== Sus scrofa H1-5, histone H1.5 [XP_020955494.1] ==

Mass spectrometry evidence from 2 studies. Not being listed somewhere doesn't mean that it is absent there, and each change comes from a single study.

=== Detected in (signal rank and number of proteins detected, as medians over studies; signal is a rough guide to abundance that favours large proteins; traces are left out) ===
- airway leukocytes	rank 150 of 2400 (1 study)
- lung	rank 750 of 2400 (1 study)
- lung upper lobe	rank 1200 of 2900 (1 study)
- lung lower lobe	rank 1500 of 3200 (1 study)